Title: 26S proteasome non-ATPase regulatory subunit 3 (XP_003131544.1) in Sus scrofa

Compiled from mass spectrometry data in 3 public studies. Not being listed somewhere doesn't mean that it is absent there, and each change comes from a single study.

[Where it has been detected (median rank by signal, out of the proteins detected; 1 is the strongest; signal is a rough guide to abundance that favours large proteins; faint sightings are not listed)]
heart [rank 780 of 1700 (1 study)]
skeletal muscle (thigh) [rank 810 of 1700 (1 study)]
muscle satellite cells [rank 1000 of 2700 (1 study)]
skeletal muscle (upper arm) [rank 820 of 1600 (1 study)]
skeletal muscle [rank 920 of 1800 (2 studies, 760 to 1100)]